## Sus scrofa Uridine-cytidine kinase (UCK2) [A0A287AHH7]

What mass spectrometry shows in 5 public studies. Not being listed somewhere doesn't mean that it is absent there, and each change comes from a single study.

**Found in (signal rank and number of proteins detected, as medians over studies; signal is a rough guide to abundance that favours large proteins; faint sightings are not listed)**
• pancreatic ductal organoids	#2000 of 8300 (1 study)
• anterior pituitary cells	#2100 of 6400 (1 study)
• pancreas	#2200 of 6500 (2 studies, 1700 to 2800)
• IPEC-J2 cells (Sus scrofa with Salmonella enterica)	#1400 of 2100 (1 study)